**Fludarabine-resistant versus sensitive human HG-3 CLL cells (stepwise dose-doubling model) under vehicle**

HG-3 chronic lymphocytic leukaemia cells were made resistant to fludarabine by repeatedly doubling the drug concentration, producing a line that tolerates much higher doses than its parental cells. Both resistant and sensitive cells were kept drug-free, given 0.1% DMSO for 24 hours and compared by whole-cell SWATH mass spectrometry.

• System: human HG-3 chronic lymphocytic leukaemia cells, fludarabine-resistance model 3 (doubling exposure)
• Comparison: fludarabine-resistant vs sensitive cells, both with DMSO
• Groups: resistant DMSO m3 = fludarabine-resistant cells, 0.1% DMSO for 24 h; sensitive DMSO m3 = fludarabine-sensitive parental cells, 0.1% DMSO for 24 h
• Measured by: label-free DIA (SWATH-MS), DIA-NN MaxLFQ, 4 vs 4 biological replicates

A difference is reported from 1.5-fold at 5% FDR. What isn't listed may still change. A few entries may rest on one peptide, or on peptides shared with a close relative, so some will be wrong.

Of 3547 proteins compared, 5 were higher and 10 lower in “resistant DMSO m3” than in “sensitive DMSO m3”.

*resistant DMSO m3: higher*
• SIRPA – Tyrosine-protein phosphatase non-receptor type substrate 1  3.3x, q=0.003
• SERPINH1 – Serpin H1  1.8x, q=0.009
• MX2 – Interferon-induced GTP-binding protein Mx2  1.7x, q=0.02
• MACROD1 – ADP-ribose glycohydrolase MACROD1  1.7x, q=0.03
• COTL1 – Coactosin-like protein  1.5x, q=0.04

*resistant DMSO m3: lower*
• FSCN1 – Fascin  3.7x, q=5e-05
• GSTP1 – Glutathione S-transferase P  2.1x, q=0.02
• LPCAT1 – Lysophosphatidylcholine acyltransferase 1  2x, q=0.02
• CAPG – Macrophage-capping protein  1.9x, q=0.002
• LMNA – Prelamin-A/C  1.8x, q=0.0004
• SDHA – Succinate dehydrogenase [ubiquinone] flavoprotein subunit, mitochondrial  1.7x, q=0.02
• NSUN2 – RNA cytosine C(5)-methyltransferase NSUN2  1.6x, q=0.002
• CD44 – CD44 antigen  1.5x, q=0.02
• LAMP1 – Lysosome-associated membrane glycoprotein 1  1.5x, q=0.02
• PFN2 – Profilin-2  1.5x, q=0.01

Fascin, glutathione S-transferase P, CD44 and lamin A/C are lower in the resistant cells, while SIRPA, serpin H1 and the interferon-induced GTPase MX2 are higher. Because these cells come from a single drug-selected population, the differences may partly reflect drift during selection rather than the mechanism of resistance.